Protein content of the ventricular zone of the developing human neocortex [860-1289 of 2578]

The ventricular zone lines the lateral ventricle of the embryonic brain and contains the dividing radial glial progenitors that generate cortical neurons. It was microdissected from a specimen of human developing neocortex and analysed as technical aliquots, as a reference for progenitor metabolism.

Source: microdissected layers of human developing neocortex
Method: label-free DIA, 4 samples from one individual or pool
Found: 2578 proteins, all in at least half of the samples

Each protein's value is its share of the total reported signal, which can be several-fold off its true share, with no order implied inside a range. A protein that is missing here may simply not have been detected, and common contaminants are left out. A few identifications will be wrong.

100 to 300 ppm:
Aladin (AAAS); Alanine--tRNA ligase, cytoplasmic (AARS1); Medium-chain specific acyl-CoA dehydrogenase, mitochondrial (ACADM); Very long-chain specific acyl-CoA dehydrogenase, mitochondrial (ACADVL); Cytoplasmic aconitate hydratase (ACO1); Alpha-actinin-4 (ACTN4); Alpha-centractin (ACTR1A); Actin-related protein 3 (ACTR3); Activity-dependent neuroprotector homeobox protein (ADNP); Protein argonaute-1 (AGO1); Activator of 90 kDa heat shock protein ATPase homolog 1 (AHSA1); Adenylate kinase isoenzyme 1 (AK1); Adenylate kinase 2, mitochondrial (AK2); A-kinase anchor protein 12 (AKAP12); Fructose-bisphosphate aldolase C (ALDOC); Acidic leucine-rich nuclear phosphoprotein 32 family member D (ANP32D); Annexin A7 (ANXA7); AP-1 complex subunit beta-1 (AP1B1); AP-1 complex subunit mu-1 (AP1M1); AP-1 complex subunit mu-2 (AP1M2); AP-2 complex subunit alpha-1 (AP2A1); AP-2 complex subunit alpha-2 (AP2A2); AP-2 complex subunit mu (AP2M1).
AP-2 complex subunit sigma (AP2S1); AP-3 complex subunit delta-1 (AP3D1); Coatomer subunit delta (ARCN1); ADP-ribosylation factor 6 (ARF6); AT-rich interactive domain-containing protein 1A (ARID1A); PRA1 family protein 3 (ARL6IP5); Actin-related protein 2/3 complex subunit 5 (ARPC5); Splicing regulator ARVCF (ARVCF); Set1/Ash2 histone methyltransferase complex subunit ASH2 (ASH2L); ATPase family AAA domain-containing protein 3A (ATAD3A); Alpha-tubulin N-acetyltransferase 1 (ATAT1); Sodium/potassium-transporting ATPase subunit alpha-1 (ATP1A1); ATP synthase peripheral stalk subunit d, mitochondrial (ATP5PD); Ataxin-10 (ATXN10); Zinc-alpha-2-glycoprotein (AZGP1); Bromodomain-containing protein 3 (BRD3); Ribosome biogenesis protein BRX1 homolog (BRIX1); Calcyclin-binding protein (CACYBP); Multifunctional protein CAD (CAD); Adenylyl cyclase-associated protein 1 (CAP1); Macrophage-capping protein (CAPG); Calpain-1 catalytic subunit (CAPN1); F-actin-capping protein subunit alpha-1 (CAPZA1).
Histone-arginine methyltransferase CARM1 (CARM1); Capping protein, Arp2/3 and myosin-I linker protein 2 (CARMIL2); Caspase-3 (CASP3); Carbonyl reductase [NADPH] 1 (CBR1); Chromobox protein homolog 1 (CBX1); Cell division cycle and apoptosis regulator protein 1 (CCAR1); Coiled-coil domain-containing protein 124 (CCDC124); T-complex protein 1 subunit zeta-2 (CCT6B); CD2 antigen cytoplasmic tail-binding protein 2 (CD2BP2); Hsp90 co-chaperone Cdc37 (CDC37); Cell division control protein 42 homolog (CDC42); CUGBP Elav-like family member 1 (CELF1); CGG triplet repeat-binding protein 1 (CGGBP1); Chromodomain-helicase-DNA-binding protein 3 (CHD3); Charged multivesicular body protein 1a (CHMP1A); Charged multivesicular body protein 4b (CHMP4B); CDGSH iron-sulfur domain-containing protein 2 (CISD2); CCHC-type zinc finger nucleic acid binding protein (CNBP); CCR4-NOT transcription complex subunit 1 (CNOT1); COP9 signalosome complex subunit 2 (COPS2); COP9 signalosome complex subunit 3 (COPS3); COP9 signalosome complex subunit 6 (COPS6); Coronin-1C (CORO1C).
Cytochrome c oxidase subunit 4 isoform 1, mitochondrial (COX4I1); Cytochrome c oxidase subunit 5A, mitochondrial (COX5A); Cytochrome c oxidase subunit 6C (COX6C); Cleavage and polyadenylation specificity factor subunit 3 (CPSF3); Cyclic AMP-responsive element-binding protein 1 (CREB1); Cysteine-rich protein 2 (CRIP2); Adapter molecule crk (CRK); Crooked neck-like protein 1 (CRNKL1); Tyrosine-protein kinase CSK (CSK); Casein kinase II subunit alpha (CSNK2A1); Cystatin-B (CSTB); Cleavage stimulation factor subunit 1 (CSTF1); Cleavage stimulation factor subunit 3 (CSTF3); Cullin-4B (CUL4B); Lanosterol 14-alpha demethylase (CYP51A1); Dolichyl-diphosphooligosaccharide--protein glycosyltransferase subunit DAD1 (DAD1); DAZ-associated protein 1 (DAZAP1); Dephospho-CoA kinase domain-containing protein (DCAKD); Deoxycytidine kinase (DCK); Dynactin subunit 1 (DCTN1); ATP-dependent RNA helicase DDX19A (DDX19A); ATP-dependent RNA helicase DDX19B (DDX19B); Nucleolar RNA helicase 2 (DDX21).
Differentially expressed in FDCP 6 homolog (DEF6); 7-dehydrocholesterol reductase (DHCR7); ATP-dependent RNA helicase DHX30 (DHX30); Exosome complex exonuclease RRP44 (DIS3); Dihydrolipoyllysine-residue acetyltransferase component of pyruvate dehydrogenase complex, mitochondrial (DLAT); Dihydrolipoyl dehydrogenase, mitochondrial (DLD); DnaJ homolog subfamily A member 2 (DNAJA2); DNA (cytosine-5)-methyltransferase 1 (DNMT1); Dr1-associated corepressor (DRAP1); Developmentally-regulated GTP-binding protein 1 (DRG1); Destrin (DSTN); Cytoplasmic dynein 1 intermediate chain 2 (DYNC1I2); Cytoplasmic dynein 1 light intermediate chain 1 (DYNC1LI1); Elongation factor 1-alpha 2 (EEF1A2); Ephrin-B1 (EFNB1); EH domain-containing protein 1 (EHD1); Histone-lysine N-methyltransferase EHMT2 (EHMT2); Eukaryotic translation initiation factor 1A, X-chromosomal (EIF1AX); Interferon-induced, double-stranded RNA-activated protein kinase (EIF2AK2); Eukaryotic translation initiation factor 2 subunit 2 (EIF2S2); Eukaryotic translation initiation factor 3 subunit E (EIF3E); Eukaryotic translation initiation factor 3 subunit G (EIF3G); Eukaryotic translation initiation factor 4E (EIF4E).
Eukaryotic translation initiation factor 4 gamma 1 (EIF4G1); Eukaryotic translation initiation factor 4 gamma 2 (EIF4G2); Eukaryotic translation initiation factor 5B (EIF5B); Eukaryotic translation initiation factor 6 (EIF6); Zinc phosphodiesterase ELAC protein 2 (ELAC2); Protein enabled homolog (ENAH); Gamma-enolase (ENO2); Band 4.1-like protein 3 (EPB41L3); EPM2A-interacting protein 1 (EPM2AIP1); Endoplasmic reticulum-Golgi intermediate compartment protein 1 (ERGIC1); Endoplasmic reticulum resident protein 44 (ERP44); Electron transfer flavoprotein subunit alpha, mitochondrial (ETFA); EvC complex member EVC (EVC); Exosome complex component MTR3 (EXOSC6); FAS-associated factor 2 (FAF2); Farnesyl pyrophosphate synthase (FDPS); Peptidyl-prolyl cis-trans isomerase FKBP1A (FKBP1A); Flotillin-1 (FLOT1); Flotillin-2 (FLOT2); Fibronectin (FN1); Ketosamine-3-kinase (FN3KRP); RNA-binding protein FXR1 (FXR1); Ras GTPase-activating protein-binding protein 2 (G3BP2).
Glucose-6-phosphate 1-dehydrogenase (G6PD); GA-binding protein alpha chain (GABPA); H/ACA ribonucleoprotein complex subunit 1 (GAR1); Grancalcin (GCA); Stalled ribosome sensor GCN1 (GCN1); Gamma-glutamyl hydrolase (GGH); ARF GTPase-activating protein GIT1 (GIT1); Golgi apparatus protein 1 (GLG1); Cytokine-like nuclear factor N-PAC (GLYR1); Guanine nucleotide-binding protein G(i) subunit alpha-3 (GNAI3); Guanine nucleotide-binding protein-like 1 (GNL1); Glypican-1 (GPC1); Phospholipid hydroperoxide glutathione peroxidase GPX4 (GPX4); Glutathione S-transferase A4 (GSTA4); Glutathione S-transferase Mu 2 (GSTM2); Glutathione S-transferase omega-1 (GSTO1); Histidine--tRNA ligase, mitochondrial (HARS2); Histone acetyltransferase type B catalytic subunit (HAT1); Hepatoma-derived growth factor-related protein 2 (HDGFL2); Hepatoma-derived growth factor-related protein 3 (HDGFL3); Vigilin (HDLBP); Hexokinase-2 (HK2); Heterogeneous nuclear ribonucleoprotein H2 (HNRNPH2).
Heterogeneous nuclear ribonucleoprotein L-like (HNRNPLL); Histone PARylation factor 1 (HPF1); Inactive hydroxysteroid dehydrogenase-like protein 1 (HSDL1); Hydroxysteroid dehydrogenase-like protein 2 (HSDL2); Putative heat shock protein HSP 90-alpha A5 (HSP90AA5P); Putative heat shock protein HSP 90-beta 2 (HSP90AB2P); Heat shock protein 105 kDa (HSPH1); Integrator complex subunit 11 (INTS11); Ras GTPase-activating-like protein IQGAP1 (IQGAP1); IST1 homolog (IST1); Pre-mRNA-splicing factor ISY1 homolog (ISY1); Kelch repeat and BTB domain-containing protein 11 (KBTBD11); Lysine-specific demethylase 3B (KDM3B); Kinesin-like protein KIF2A (KIF2A); Importin subunit alpha-1 (KPNA2); Importin subunit alpha-4 (KPNA3); Kinectin (KTN1); La-related protein 7 (LARP7); Leucine--tRNA ligase, cytoplasmic (LARS1); Ribosomal biogenesis protein LAS1L (LAS1L); Galectin-7 (LGALS7); Lon protease homolog, mitochondrial (LONP1); Leucine-rich repeat-containing protein 40 (LRRC40).
U6 snRNA-associated Sm-like protein LSm4 (LSM4); Leukotriene A-4 hydrolase (LTA4H); Putative RNA-binding protein Luc7-like 1 (LUC7L); Microtubule-actin cross-linking factor 1, isoforms 1/2/3/4/5 (MACF1); Melanoma-associated antigen D2 (MAGED2); Microtubule-associated protein 1S (MAP1S); Mitogen-activated protein kinase 3 (MAPK3); Methyl-CpG-binding domain protein 3 (MBD3); Cell surface glycoprotein MUC18 (MCAM); Methylcrotonoyl-CoA carboxylase beta chain, mitochondrial (MCCC2); Mini-chromosome maintenance complex-binding protein (MCMBP); NAD-dependent malic enzyme, mitochondrial (ME2); LRP chaperone MESD (MESD); Glutathione S-transferase 3, mitochondrial (MGST3); Malectin (MLEC); Double-strand break repair protein MRE11 (MRE11); mRNA turnover protein 4 homolog (MRTO4); RNA-binding protein Musashi homolog 2 (MSI2); Protein LYRIC (MTDH); Exosome RNA helicase MTR4 (MTREX); Myosin regulatory light chain 12A (MYL12A); N-alpha-acetyltransferase 15, NatA auxiliary subunit (NAA15); NEDD8-activating enzyme E1 regulatory subunit (NAE1).
N-acetyl-D-glucosamine kinase (NAGK); N-acetylneuraminate-9-phosphate synthase (NANS); RNA cytidine acetyltransferase (NAT10); Nck-associated protein 1 (NCKAP1); NADH dehydrogenase [ubiquinone] 1 alpha subcomplex subunit 13 (NDUFA13); NADH dehydrogenase [ubiquinone] iron-sulfur protein 3, mitochondrial (NDUFS3); NADH dehydrogenase [ubiquinone] flavoprotein 1, mitochondrial (NDUFV1); E3 ubiquitin-protein ligase NEDD4-like (NEDD4L); Negative elongation factor B (NELFB); Negative elongation factor C/D (NELFCD); Nuclear factor 1 A-type (NFIA); Nuclear factor 1 X-type (NFIX); Na(+)/H(+) exchange regulatory cofactor NHE-RF1 (NHERF1); Protein NipSnap homolog 2 (NIPSNAP2); Deaminated glutathione amidase (NIT1); Nucleoside diphosphate kinase A (NME1); Nucleoside diphosphate kinase B (NME2); Putative nucleoside diphosphate kinase (NME2P1); Nucleolar and coiled-body phosphoprotein 1 (NOLC1); RNA-binding protein Nova-1 (NOVA1); RNA-binding protein Nova-2 (NOVA2); Puromycin-sensitive aminopeptidase-like protein (NPEPPSL1); 5'-nucleotidase domain-containing protein 2 (NT5DC2).
Nuclear migration protein nudC (NUDC); ADP-sugar pyrophosphatase (NUDT5); Nuclear pore complex protein Nup155 (NUP155); Nuclear pore complex protein Nup205 (NUP205); Nuclear pore membrane glycoprotein 210 (NUP210); Nuclear pore complex protein Nup50 (NUP50); Nuclear pore complex protein Nup98-Nup96 (NUP98); Protein O-GlcNAcase (OGA); UDP-N-acetylglucosamine--peptide N-acetylglucosaminyltransferase 110 kDa subunit (OGT); Ubiquitin thioesterase OTUB1 (OTUB1); Serine/threonine-protein kinase OSR1 (OXSR1); Polyadenylate-binding protein-interacting protein 1 (PAIP1); Serine/threonine-protein kinase PAK 2 (PAK2); Palladin (PALLD); Poly(A) polymerase beta (PAPOLB); Protein polybromo-1 (PBRM1); Pre-mRNA cleavage complex 2 protein Pcf11 (PCF11); Protein-L-isoaspartate(D-aspartate) O-methyltransferase (PCMT1); Prenylcysteine oxidase 1 (PCYOX1); 28 kDa heat- and acid-stable phosphoprotein (PDAP1); Programmed cell death protein 6 (PDCD6); Programmed cell death 6-interacting protein (PDCD6IP); Sister chromatid cohesion protein PDS5 homolog A (PDS5A).
Sister chromatid cohesion protein PDS5 homolog B (PDS5B); Chronophin (PDXP); Pescadillo homolog (PES1); Prefoldin subunit 2 (PFDN2); Phosphoglycerate mutase 2 (PGAM2); Probable phosphoglycerate mutase 4 (PGAM4); 6-phosphogluconolactonase (PGLS); Phosphopentomutase (PGM2); Membrane-associated progesterone receptor component 2 (PGRMC2); PHD finger-like domain-containing protein 5A (PHF5A); 14 kDa phosphohistidine phosphatase (PHPT1); Phosphatidylinositol transfer protein alpha isoform (PITPNA); 5'-3' exonuclease PLD3 (PLD3); Perilipin-3 (PLIN3); Pleiotropic regulator 1 (PLRG1); Pogo transposable element with ZNF domain (POGZ); DNA-directed RNA polymerase II subunit RPB1 (POLR2A); DNA-directed RNA polymerase II subunit RPB3 (POLR2C); DNA-directed RNA polymerases I, II, and III subunit RPABC1 (POLR2E); POTE ankyrin domain family member E (POTEE); POU domain, class 3, transcription factor 2 (POU3F2); POU domain, class 3, transcription factor 3 (POU3F3); Peptidyl-prolyl cis-trans isomerase-like 1 (PPIL1).
Protein phosphatase methylesterase 1 (PPME1); Serine/threonine-protein phosphatase PP1-gamma catalytic subunit (PPP1CC); Protein phosphatase 1 regulatory subunit 7 (PPP1R7); Serine/threonine-protein phosphatase 2A catalytic subunit alpha isoform (PPP2CA); Serine/threonine-protein phosphatase 2A 56 kDa regulatory subunit delta isoform (PPP2R5D); Serine/threonine-protein phosphatase 4 catalytic subunit (PPP4C); Palmitoyl-protein thioesterase 1 (PPT1); Polyglutamine-binding protein 1 (PQBP1); PRA1 family protein 2 (PRAF2); Protein regulator of cytokinesis 1 (PRC1); 5'-AMP-activated protein kinase catalytic subunit alpha-1 (PRKAA1); cAMP-dependent protein kinase type II-alpha regulatory subunit (PRKAR2A); cAMP-dependent protein kinase type II-beta regulatory subunit (PRKAR2B); U4/U6 small nuclear ribonucleoprotein Prp3 (PRPF3); U4/U6 small nuclear ribonucleoprotein Prp31 (PRPF31); U4/U6 small nuclear ribonucleoprotein Prp4 (PRPF4); Proteasome subunit alpha type-2 (PSMA2); 26S proteasome non-ATPase regulatory subunit 4 (PSMD4); 26S proteasome non-ATPase regulatory subunit 7 (PSMD7); Proteasome activator complex subunit 1 (PSME1); Serine/threonine-protein phosphatase 2A activator (PTPA); Tyrosine-protein phosphatase non-receptor type 11 (PTPN11); Pseudouridylate synthase 7 homolog (PUS7).
Glycogen phosphorylase, brain form (PYGB); Glutamine--tRNA ligase (QARS1); Ras-related protein Rab-10 (RAB10); Ras-related protein Rab-2A (RAB2A); Ras-related protein Rab-6A (RAB6A); Double-strand-break repair protein rad21 homolog (RAD21); Double-strand-break repair protein rad21-like protein 1 (RAD21L1); DNA repair protein RAD50 (RAD50); mRNA export factor RAE1 (RAE1); E3 SUMO-protein ligase RanBP2 (RANBP2); Ran GTPase-activating protein 1 (RANGAP1); Histone-binding protein RBBP7 (RBBP7); RNA-binding protein 10 (RBM10); RNA-binding protein 25 (RBM25); RNA-binding protein 3 (RBM3); RNA-binding protein 4 (RBM4); RNA-binding protein 42 (RBM42); Recombining binding protein suppressor of hairless (RBPJ); Retinol dehydrogenase 11 (RDH11); ATP-dependent DNA helicase Q1 (RECQL); Replication factor C subunit 2 (RFC2); Replication factor C subunit 3 (RFC3); Transforming protein RhoA (RHOA).
Rho-related GTP-binding protein RhoC (RHOC); Ribosomal oxygenase 1 (RIOX1); E3 ubiquitin-protein ligase RING2 (RNF2); mRNA cap guanine-N(7) methyltransferase (RNMT); Large ribosomal subunit protein eL30 (RPL30); Large ribosomal subunit protein eL33 (RPL35A); Large ribosomal subunit protein eL36 (RPL36); Ribonuclease P protein subunit p30 (RPP30); Regulation of nuclear pre-mRNA domain-containing protein 1A (RPRD1A); Small ribosomal subunit protein eS17 (RPS17); Small ribosomal subunit protein eS21 (RPS21); Ribosomal protein S6 kinase alpha-5 (RPS6KA5); Remodeling and spacing factor 1 (RSF1); RNA transcription, translation and transport factor protein (RTRAF); Protein S100-A9 (S100A9); Scaffold attachment factor B2 (SAFB2); Serine--tRNA ligase, cytoplasmic (SARS1); Lysosome membrane protein 2 (SCARB2); Sec1 family domain-containing protein 1 (SCFD1); Succinate dehydrogenase [ubiquinone] flavoprotein subunit, mitochondrial (SDHA); Vesicle-trafficking protein SEC22b (SEC22B); Protein transport protein Sec23A (SEC23A); Protein transport protein Sec24C (SEC24C).
Protein transport protein Sec61 subunit alpha isoform 1 (SEC61A1); Protein transport protein Sec61 subunit beta (SEC61B); Neuronal-specific septin-3 (SEPTIN3); Splicing factor 3B subunit 6 (SF3B6); Adapter SH3BGRL (SH3BGRL); Superkiller complex protein 8 (SKIC8); Mitochondrial 2-oxoglutarate/malate carrier protein (SLC25A11); SAFB-like transcription modulator (SLTM); SWI/SNF-related matrix-associated actin-dependent regulator of chromatin subfamily D member 1 (SMARCD1); Structural maintenance of chromosomes protein 4 (SMC4); Structural maintenance of chromosomes flexible hinge domain-containing protein 1 (SMCHD1); Sorting nexin-12 (SNX12); Sorting nexin-2 (SNX2); Transcription factor SOX-5 (SOX5); Signal peptidase complex subunit 2 (SPCS2); Spectrin beta chain, non-erythrocytic 2 (SPTBN2); Spermidine synthase (SRM); Signal recognition particle 14 kDa protein (SRP14); Serine/arginine repetitive matrix protein 1 (SRRM1); Serine/arginine-rich splicing factor 11 (SRSF11); Serine/arginine-rich splicing factor 12 (SRSF12); Serine/arginine-rich splicing factor 4 (SRSF4); Translocon-associated protein subunit alpha (SSR1).
Translocon-associated protein subunit delta (SSR4); Cohesin subunit SA-2 (STAG2); Stomatin-like protein 2, mitochondrial (STOML2); Serine-threonine kinase receptor-associated protein (STRAP); Spermatid perinuclear RNA-binding protein (STRBP); Syntaxin-7 (STX7); Transcription elongation factor SPT5 (SUPT5H); F-box-like/WD repeat-containing protein TBL1XR1 (TBL1XR1); F-box-like/WD repeat-containing protein TBL1Y (TBL1Y); Very-long-chain enoyl-CoA reductase (TECR); THO complex subunit 3 (THOC3); THO complex subunit 6 (THOC6); THUMP domain-containing protein 1 (THUMPD1); Cytotoxic granule associated RNA binding protein TIA1 (TIA1); Nucleolysin TIAR (TIAL1); TIP41-like protein (TIPRL); Talin-1 (TLN1); Transmembrane 9 superfamily member 4 (TM9SF4); Transmembrane emp24 domain-containing protein 2 (TMED2); Transmembrane emp24 domain-containing protein 7 (TMED7); Transmembrane protein 43 (TMEM43); Thioredoxin-related transmembrane protein 4 (TMX4); DNA topoisomerase 2-alpha (TOP2A).
Tripartite motif-containing protein 2 (TRIM2); Transcription intermediary factor 1-alpha (TRIM24); Translin (TSN); Tubulin--tyrosine ligase-like protein 12 (TTLL12); Tubulin alpha-1C chain (TUBA1C); Tubulin beta-3 chain (TUBB3); Thioredoxin domain-containing protein 17 (TXNDC17); Thioredoxin reductase 1, cytoplasmic (TXNRD1); NEDD8-activating enzyme E1 catalytic subunit (UBA3); Ubiquitin-like modifier-activating enzyme 6 (UBA6); Ubiquitin-like domain-containing CTD phosphatase 1 (UBLCP1); Ubiquilin-1 (UBQLN1); Ubiquilin-2 (UBQLN2); UBX domain-containing protein 1 (UBXN1); UBX domain-containing protein 7 (UBXN7); E3 UFM1-protein ligase 1 (UFL1); E3 ubiquitin-protein ligase UHRF1 (UHRF1); Uracil-DNA glycosylase (UNG); Cytochrome b-c1 complex subunit 8 (UQCRQ); Uroporphyrinogen decarboxylase (UROD); General vesicular transport factor p115 (USO1); Ubiquitin carboxyl-terminal hydrolase 10 (USP10); Ubiquitin carboxyl-terminal hydrolase 14 (USP14).
Valine--tRNA ligase (VARS1); Synaptic vesicle membrane protein VAT-1 homolog (VAT1); Vacuolar protein sorting-associated protein VTA1 homolog (VTA1); Ribosome biogenesis protein WDR12 (WDR12); Methylosome protein WDR77 (WDR77); Exportin-7 (XPO7); Synaptobrevin homolog YKT6 (YKT6); YTH domain-containing protein 1 (YTHDC1); 14-3-3 protein eta (YWHAH); 14-3-3 protein theta (YWHAQ); Zinc finger CCCH domain-containing protein 14 (ZC3H14); Zinc finger RNA-binding protein (ZFR); Zinc finger protein 22 (ZNF22); DBIRD complex subunit ZNF326 (ZNF326); Zinc finger protein 462 (ZNF462); Zinc finger protein 638 (ZNF638).